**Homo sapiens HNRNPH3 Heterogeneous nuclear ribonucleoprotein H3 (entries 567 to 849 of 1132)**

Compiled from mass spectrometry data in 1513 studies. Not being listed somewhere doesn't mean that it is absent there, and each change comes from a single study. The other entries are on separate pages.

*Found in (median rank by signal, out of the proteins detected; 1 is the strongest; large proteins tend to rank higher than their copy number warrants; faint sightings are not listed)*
- coronary artery smooth muscle cells [rank 780 of 3600 (2 studies, 780 to 790)]
- HaCaT cells [rank 630 of 2300 (10 studies, middle half 480 to 700)]
- 786-O cells [rank 570 of 1900 (2 studies, 440 to 700)]
- Caki-1 cells [rank 620 of 2200 (3 studies, 420 to 770)]
- MSTO-211H spheroids [rank 250 of 360 (1 study)]
- HK-2 cells [rank 890 of 4600 (2 studies, 200 to 1600)]
- SNU-C5 cells [rank 1200 of 8000 (1 study)]
- neutrophils [rank 730 of 3100 (4 studies, 580 to 1500)]
- sensorimotor cortex [rank 750 of 3200 (1 study)]
- skin organoid epidermis [rank 1100 of 7100 (1 study)]
- prostate cancer organoids [rank 1100 of 7100 (1 study)]
- mesenchymal stem cells [rank 920 of 4800 (4 studies, 900 to 1000)]
- SCC61 cells [rank 770 of 3300 (1 study)]
- blood neutrophils [rank 830 of 3800 (9 studies, middle half 660 to 1000)]
- HEK293T cells (Homo sapiens with Human immunodeficiency virus 1) [rank 400 of 890 (1 study)]
- Ishikawa cells [rank 980 of 5400 (2 studies, 390 to 1600)]
- fibroblastic foci [rank 600 of 2000 (2 studies, 410 to 790)]
- glomerulus [rank 580 of 1800 (4 studies, 460 to 760)]
- alveolar type 2 epithelial cells [rank 680 of 2600 (1 study)]
- THP-1 cells (Homo sapiens with Semliki Forest virus) [rank 950 of 4900 (1 study)]
- Panc 10.05 cells [rank 1000 of 5500 (1 study)]
- cerebellum [rank 830 of 3700 (4 studies, 450 to 1100)]
- HLE-B3 cells [rank 930 of 4600 (1 study)]
- cervical squamous cell carcinoma cells [rank 1100 of 6300 (1 study)]
- chorionic villi [rank 460 of 1100 (2 studies, 460 to 470)]
- ileal surface epithelium [rank 440 of 1100 (1 study)]
- bronchial epithelial cells (Homo sapiens with Severe acute respiratory syndrome-related coronavirus) [rank 1000 of 5400 (1 study)]
- midbrain organoids [rank 910 of 4400 (2 studies, 200 to 1600)]
- WM239A cells [rank 1200 of 7200 (1 study)]
- MDA-MB-415 cells [rank 880 of 4000 (1 study)]
- iPS cells [rank 800 of 3400 (5 studies, 350 to 1000)]
- A-498 cells [rank 1000 of 5300 (2 studies, 800 to 1200)]
- THP-1 macrophages [rank 790 of 3200 (11 studies, middle half 760 to 1200)]
- KM12SM cells [rank 1100 of 6700 (1 study)]
- aortic valve [rank 870 of 3800 (1 study)]
- 2102Ep cells [rank 790 of 3200 (1 study)]
- esophageal epithelium [rank 700 of 2500 (1 study)]
- valve interstitial cells [rank 1200 of 7600 (1 study)]
- skin fibroblasts [rank 870 of 3800 (9 studies, middle half 790 to 1400)]
- amnion [rank 650 of 2100 (1 study)]
- CA1 region of hippocampus [rank 1000 of 5300 (1 study)]
- trophoblast stem cells [rank 940 of 4400 (1 study)]
- monocyte-derived mature dendritic cells (Homo sapiens with Human alphaherpesvirus 2) [rank 890 of 3900 (1 study)]
- 451Lu cells [rank 900 of 4000 (1 study)]
- aortic smooth muscle cells [rank 1000 of 5300 (1 study)]
- bile duct [rank 760 of 2800 (2 studies, 290 to 1200)]
- OKF6/TERT1 cells [rank 930 of 4100 (1 study)]
- COR-L24 cells [rank 1300 of 8500 (1 study)]
- Caki-2 cells [rank 820 of 3300 (1 study)]
- choroid plexus organoids [rank 1100 of 6300 (1 study)]
- dermal microvascular endothelial cells [rank 1200 of 6700 (2 studies, 540 to 1800)]
- HPAF-II cells [rank 750 of 2700 (3 studies, 630 to 780)]
- bone marrow mesenchymal stem cells [rank 1100 of 5500 (2 studies, 900 to 1300)]
- HFFF-TERT fibroblasts (Homo sapiens with Human betaherpesvirus 5) [rank 1200 of 7000 (2 studies, 1200 to 1300)]
- THP-1 cells (Homo sapiens with Mycobacterium marinum) [rank 820 of 3100 (1 study)]
- circulating osteoprogenitor cells [rank 790 of 2900 (1 study)]
- alveoli [rank 550 of 1400 (1 study)]
- synovial fibroblasts [rank 940 of 4100 (2 studies, 460 to 1400)]
- HFE cells [rank 610 of 1700 (1 study)]
- bronchial epithelial cells [rank 900 of 3700 (3 studies, 600 to 1100)]
- anus [rank 750 of 2600 (1 study)]
- ileum [rank 890 of 3500 (1 study)]
- epidermis of skin equivalent [rank 910 of 3700 (1 study)]
- monocyte-derived mature dendritic cells (Homo sapiens with Human alphaherpesvirus 1) [rank 940 of 3900 (1 study)]
- lung [rank 850 of 3200 (10 studies, middle half 540 to 950)]
- HFFF-TERT fibroblasts (Homo sapiens with Vaccinia virus) [rank 1300 of 6900 (2 studies, 1000 to 1500)]
- LN-18 cells [rank 710 of 2300 (1 study)]
- hippocampal graft (Homo sapiens with Mus musculus) [rank 1300 of 7600 (1 study)]
- BT-20 cells [rank 1200 of 6000 (2 studies, 690 to 1600)]
- organotypic epidermis [rank 1200 of 6700 (1 study)]
- iPSC-derived microglia [rank 1000 of 4800 (4 studies, 890 to 2000)]
- MRC-5 cells (Homo sapiens with Simian adenovirus Y25 with Severe acute respiratory syndrome coronavirus 2) [rank 1200 of 5900 (1 study)]
- colorectal tumor [rank 960 of 4000 (5 studies, 670 to 1400)]
- intestine [rank 740 of 2400 (2 studies, 180 to 1300)]
- H1792 cells [rank 820 of 2900 (1 study)]
- MCF7 and T47D cells [rank 1300 of 7400 (1 study)]
- luminal progenitor cells [rank 1200 of 5800 (1 study)]
- ovarian clear cell carcinoma cells [rank 1200 of 6100 (1 study)]
- T47D cells [rank 1000 of 4300 (8 studies, middle half 660 to 1400)]
- transplanted colon organoids [rank 1100 of 4700 (1 study)]
- left ventricle [rank 1200 of 5600 (4 studies, 1000 to 1800)]
- pheochromocytoma cells [rank 930 of 3600 (1 study)]
- bone marrow mesenchymal stromal cells [rank 1100 of 4800 (2 studies, 820 to 1300)]
- monocyte-derived mature dendritic cells [rank 960 of 3900 (1 study)]
- mature monocyte-derived dendritic cells (Homo sapiens with human herpesvirus 2) [rank 960 of 3800 (1 study)]
- Hs 766T cells [rank 760 of 2400 (2 studies, 560 to 960)]
- femoral artery [rank 940 of 3600 (1 study)]
- pericytes [rank 1300 of 6500 (1 study)]
- vestibular schwannoma [rank 360 of 530 (1 study)]
- glioma stem cells [rank 1300 of 7000 (3 studies, 1300 to 6800)]
- OVSAHO cells [rank 1100 of 5000 (1 study)]
- iPSC-derived retinal pigment epithelium [rank 1400 of 7600 (1 study)]
- HaCaT cells (Homo sapiens with Human alphaherpesvirus 1) [rank 1200 of 5800 (1 study)]
- esophagus [rank 920 of 3400 (5 studies, 740 to 1200)]
- metastatic tumor [rank 720 of 2100 (1 study)]
- VM-Cub-1 cells [rank 770 of 2400 (1 study)]
- H4 neuroglioma cells [rank 930 of 3500 (1 study)]
- HFFF-TERT fibroblasts (Homo sapiens with human cytomegalovirus) [rank 1200 of 5800 (1 study)]
- HFFF-TERT fibroblasts [rank 1300 of 6900 (2 studies, 1100 to 1500)]
- myospheres [rank 790 of 2500 (1 study)]
- C3A cells [rank 940 of 3400 (1 study)]
- NCI-H1568 cells [rank 1300 of 7200 (1 study)]
- cartilage [rank 400 of 620 (1 study)]
- distal colon [rank 630 of 1600 (1 study)]
- Huh1 cells [rank 1200 of 5900 (2 studies, 650 to 1800)]
- kidney tubular epithelial cells [rank 1500 of 9200 (1 study)]
- proximal colon [rank 630 of 1600 (1 study)]
- cultured adipocytes [rank 1200 of 6000 (1 study)]
- patient-derived tumoroids [rank 1300 of 6600 (1 study)]
- HPAC cells [rank 790 of 2400 (3 studies, 390 to 1100)]
- breast [rank 770 of 2300 (6 studies, 350 to 1100)]
- dental pulp stem cells [rank 1100 of 4400 (1 study)]
- MUTZ-3 cells [rank 1100 of 4200 (1 study)]
- colon goblet cells [rank 1300 of 6800 (1 study)]
- infrarenal aorta [rank 790 of 2300 (1 study)]
- terminal ileum [rank 640 of 1500 (1 study)]
- CD8+ T cell clones [rank 870 of 2800 (1 study)]
- medulla-derived Silk-Ovarioids [rank 400 of 580 (1 study)]
- BJ fibroblasts [rank 820 of 2500 (1 study)]
- HCC1937 cells [rank 1100 of 4100 (1 study)]
- colon mucosa [rank 1000 of 3700 (4 studies, 900 to 1500)]
- brown adipocytes [rank 920 of 3100 (1 study)]
- KM12C cells [rank 1400 of 6800 (1 study)]
- lung microvascular endothelial cells [rank 1100 of 4600 (1 study)]
- premotor cortex [rank 1000 of 3700 (1 study)]
- SF188 cells [rank 890 of 2800 (1 study)]
- skull [rank 1100 of 4200 (2 studies, 840 to 1400)]
- monocyte-derived macrophages [rank 1100 of 4300 (9 studies, middle half 960 to 1500)]
- heart [rank 890 of 2800 (5 studies, 580 to 1300)]
- iPSC-derived macrophages [rank 1100 of 4500 (4 studies, 690 to 1800)]
- QH cells [rank 1000 of 3500 (1 study)]
- fibroblasts (Homo sapiens with human cytomegalovirus) [rank 1400 of 6600 (1 study)]
- thoracic aorta [rank 1400 of 6800 (1 study)]
- intracellular in epithelial cells (Pseudomonas aeruginosa with Homo sapiens) [rank 1100 of 4200 (1 study)]
- substantia nigra [rank 1200 of 4800 (3 studies, 1000 to 1600)]
- skin dermal-epidermal junction [rank 520 of 920 (1 study)]
- duodenum [rank 630 of 1300 (2 studies, 620 to 640)]
- parietal cortex [rank 1100 of 3700 (1 study)]
- stratum corneum [rank 1000 of 3500 (1 study)]
- LNCaP AI cells [rank 1400 of 6700 (1 study)]
- lymphoblastoid cells [rank 1000 of 3600 (2 studies, 650 to 1400)]
- mature monocyte-derived dendritic cells [rank 1100 of 3800 (1 study)]
- mature monocyte-derived dendritic cells (Homo sapiens with human herpesvirus 1) [rank 1100 of 3800 (1 study)]
- epidermis [rank 830 of 2300 (3 studies, 640 to 1100)]
- LNCaP cells [rank 1200 of 5000 (8 studies, middle half 1100 to 1400)]
- kidney cortex [rank 980 of 3100 (3 studies, 480 to 1200)]
- gastric tumor tissue immune cells [rank 710 of 1600 (1 study)]
- cardiac fibroblasts [rank 990 of 3200 (2 studies, 940 to 1000)]
- HFFF2 cells (Homo sapiens with Human betaherpesvirus 5) [rank 1500 of 6800 (1 study)]
- kidney [rank 980 of 3100 (8 studies, middle half 500 to 1300)]
- endothelial cells [rank 910 of 2700 (2 studies, 590 to 1200)]
- 3D intestinal model (Homo sapiens with Entamoeba histolytica) [rank 620 of 1200 (1 study)]
- temporal lobe [rank 1100 of 3800 (1 study)]
- tonsil [rank 1100 of 3600 (2 studies, 820 to 1300)]
- gingival epithelial cells [rank 600 of 1100 (1 study)]
- hippocampus [rank 1100 of 4100 (4 studies, 1000 to 1600)]
- WI-38 cells [rank 890 of 2500 (1 study)]
- B cells [rank 1200 of 4400 (2 studies, 470 to 1900)]
- sputum [rank 900 of 2600 (1 study)]
- pancreas [rank 1100 of 3600 (6 studies, 490 to 1400)]
- decidua [rank 770 of 1900 (1 study)]
- UMRC-2 cells [rank 870 of 2400 (1 study)]
- KURAMOCHI cells [rank 1300 of 5100 (1 study)]
- cardiac microtissue [rank 1000 of 3300 (1 study)]
- MRC-5 cells [rank 1100 of 3600 (2 studies, 620 to 1600)]
- mammary epithelial and breast cancer cell lines [rank 1200 of 4300 (1 study)]
- H226 cells [rank 1000 of 3100 (1 study)]
- foreskin fibroblasts [rank 1000 of 3000 (3 studies, 860 to 1900)]
- prefrontal cortex [rank 1300 of 5000 (2 studies, 780 to 1800)]
- MKN cells [rank 870 of 2200 (1 study)]
- skull bone marrow [rank 1200 of 4300 (1 study)]
- internal thoracic artery endothelial cells [rank 1000 of 3000 (1 study)]
- stem cell-derived cardiomyocyte aggregates [rank 1200 of 4000 (1 study)]
- menstrual blood-derived mesenchymal stem cells [rank 660 of 1300 (1 study)]
- pancreatic ductal adenocarcinoma xenograft (Homo sapiens with Mus musculus) [rank 980 of 2800 (1 study)]
- aortic endothelial cells [rank 1500 of 6100 (2 studies, 880 to 2000)]
- MCF7-TR cells [rank 1000 of 3100 (1 study)]
- gingival crevicular fluid (Homo sapiens with microbial community) [rank 930 of 2500 (1 study)]
- epiretinal membrane [rank 640 of 1200 (1 study)]
- lymph node perfusate [rank 720 of 1500 (1 study)]
- gingiva [rank 710 of 1400 (1 study)]
- keratinocytes [rank 1200 of 4100 (6 studies, 590 to 2000)]
- skin [rank 1000 of 2900 (13 studies, middle half 850 to 1100)]
- pancreatic tumor stroma [rank 830 of 1900 (1 study)]
- kidney tubulointerstitium [rank 1600 of 6800 (1 study)]
- perirhinal cortex [rank 1300 of 4900 (1 study)]
- HBLAK cells [rank 940 of 2400 (1 study)]
- podocytes [rank 1000 of 2900 (1 study)]
- K029A cells [rank 1600 of 6600 (1 study)]
- dental pulp [rank 570 of 870 (1 study)]
- fibroblasts (Homo sapiens with Human betaherpesvirus 5) [rank 1600 of 6900 (1 study)]
- RD cells (Homo sapiens with Enterovirus A71) [rank 990 of 2600 (1 study)]
- fibroblasts (Homo sapiens with Murine respirovirus) [rank 1700 of 7300 (1 study)]
- intermediate monocytes [rank 1300 of 4100 (1 study)]
- NUGC cells [rank 940 of 2200 (1 study)]
- urothelial cells (Homo sapiens with BK polyomavirus) [rank 1700 of 7500 (1 study)]
- LX-2 cells [rank 1700 of 7300 (2 studies, 1500 to 1900)]
- HepaRG cells [rank 940 of 2200 (1 study)]
- low-grade serous ovarian cancer cells [rank 1200 of 3400 (1 study)]
- 3D intestinal model [rank 660 of 1100 (1 study)]
- lymphoma cell lines [rank 1900 of 9100 (1 study)]
- bone marrow stromal stem cells [rank 1200 of 3700 (1 study)]
- cerebral cortex [rank 1400 of 4600 (6 studies, 99 to 1900)]
- paraganglioma [rank 1200 of 3500 (1 study)]
- mammary gland [rank 630 of 950 (1 study)]
- white matter [rank 1000 of 2600 (5 studies, 560 to 1400)]
- low-grade serous ovarian carcinoma cell lines [rank 1500 of 5500 (1 study)]
- right atrial appendage [rank 1300 of 3900 (1 study)]
- pancreatic cancer cell lines [rank 1200 of 3500 (1 study)]
- iPSC-derived cardioids [rank 1400 of 4600 (1 study)]
- skeletal muscle fibers [rank 1000 of 2400 (4 studies, 800 to 2000)]
- THP-1 macrophages (Homo sapiens with Vaccinia virus) [rank 1800 of 7200 (1 study)]
- pancreatic ductal adenocarcinoma cells [rank 800 of 1400 (1 study)]
- adrenal medulla [rank 1000 of 2400 (1 study)]
- OCI-Ly1 cells [rank 1900 of 7900 (1 study)]
- tubulointerstitium [rank 760 of 1300 (1 study)]
- mesangial cells [rank 1800 of 6800 (1 study)]
- medulla oblongata [rank 1100 of 2900 (1 study)]
- white blood cells [rank 980 of 2100 (2 studies, 200 to 1800)]
- urothelial cells [rank 1900 of 7500 (1 study)]
- muscle-tendon tissue [rank 1200 of 3000 (1 study)]
- carotid atherosclerotic plaque [rank 1200 of 3000 (2 studies, 800 to 1600)]
- HFFF2 cells [rank 1800 of 6700 (1 study)]
- renal proximal tubular epithelial cells (Homo sapiens with BK polyomavirus) [rank 1900 of 7500 (1 study)]
- glioblastoma tumor [rank 1200 of 3100 (1 study)]
- renal proximal tubular epithelial cells [rank 1900 of 7500 (1 study)]
- H292 cells [rank 890 of 1700 (1 study)]
- induced hepatocytes [rank 1700 of 5900 (1 study)]
- meningioma [rank 870 of 1600 (2 studies, 590 to 1200)]
- NCM460 cells [rank 800 of 1300 (1 study)]
- frontal cortex [rank 1300 of 3700 (5 studies, 660 to 2700)]
- epithelial cells [rank 1200 of 2900 (1 study)]
- OCI cells [rank 1200 of 2900 (1 study)]
- VL-17A cells [rank 1700 of 6100 (1 study)]
- bronchoalveolar lavage fluid [rank 1300 of 3300 (2 studies)]
- hepatic progenitor cells [rank 1300 of 3400 (1 study)]
- appendix [rank 1000 of 2000 (1 study)]
- bone marrow plasma cells [rank 1600 of 4900 (2 studies, 1400 to 1800)]
- synovial membrane [rank 1900 of 7000 (1 study)]
- air-liquid interface bronchial epithelial cultures (Homo sapiens with Rhinovirus C) [rank 1000 of 1900 (1 study)]
- KM12 cells [rank 1700 of 5500 (2 studies, 610 to 2800)]
- carotid artery [rank 1100 of 2200 (1 study)]
- subcutaneous adipose tissue [rank 1400 of 3900 (3 studies, 1100 to 2300)]
- primary hepatocytes [rank 1700 of 5400 (2 studies, 1600 to 1800)]
- skeletal muscle myotubes [rank 1400 of 3400 (2 studies, 800 to 1900)]
- liver [rank 1600 of 4700 (20 studies, middle half 1100 to 1900)]
- hepatocyte spheroids [rank 1300 of 3200 (3 studies, 1300 to 1900)]
- NCI-H292 cells [rank 1100 of 2000 (1 study)]
- pancreatic stellate cells [rank 1500 of 4200 (1 study)]
- olfactory bulb [rank 1300 of 3000 (2 studies, 840 to 1800)]
- outer annulus fibrosus [rank 920 of 1500 (1 study)]
- left atrial appendage [rank 1100 of 2200 (1 study)]
- myocardium [rank 1300 of 2800 (1 study)]
- visceral adipose tissue [rank 1100 of 2300 (3 studies, 960 to 1200)]
- skeletal muscle [rank 1200 of 2600 (12 studies, middle half 1100 to 1300)]
- meninges [rank 1300 of 3100 (1 study)]
- iris [rank 1300 of 2800 (1 study)]
- interventricular septum [rank 1800 of 5400 (1 study)]
- SCaBER cells [rank 1800 of 5400 (1 study)]
- olfactory mucosa [rank 1400 of 3300 (1 study)]
- germinal vesicle oocytes [rank 1900 of 6000 (1 study)]
- colon submucosa/wall [rank 1400 of 3000 (1 study)]
- GSC456 glioblastoma stem cells [rank 2100 of 7000 (1 study)]
- SGBS preadipocytes [rank 1300 of 2600 (1 study)]
- nasal secretions [rank 940 of 1400 (1 study)]
- osteoblasts [rank 2100 of 7100 (1 study)]
- right atrium [rank 1800 of 5200 (2 studies, 1600 to 2100)]
- SU-DIPGXIII cells [rank 1300 of 2600 (1 study)]
- sonicate fluid [rank 1300 of 2700 (1 study)]
- amygdala [rank 1100 of 1700 (1 study)]
- left atrium [rank 1900 of 5300 (1 study)]
- macrophages [rank 1600 of 3600 (2 studies, 1100 to 2000)]
- JJN-3 cells [rank 2400 of 8400 (1 study)]
- gastric tumor stroma [rank 1000 of 1500 (1 study)]
- PANC-1 and stellate cell co-culture [rank 1300 of 2200 (1 study)]
- heart left ventricle [rank 1500 of 3100 (5 studies, 640 to 1800)]
- brainstem [rank 1700 of 4000 (1 study)]
- bladder cancer cell lines [rank 1900 of 4900 (1 study)]
- bone marrow reticulocytes [rank 1200 of 1700 (1 study)]
- Tig120 fibroblasts [rank 1600 of 3500 (1 study)]
- 2-cell embryo [rank 2200 of 6100 (1 study)]
- hepatocytes [rank 1700 of 3500 (7 studies, 1100 to 2100)]
- RC-K8 cells [rank 2500 of 7800 (1 study)]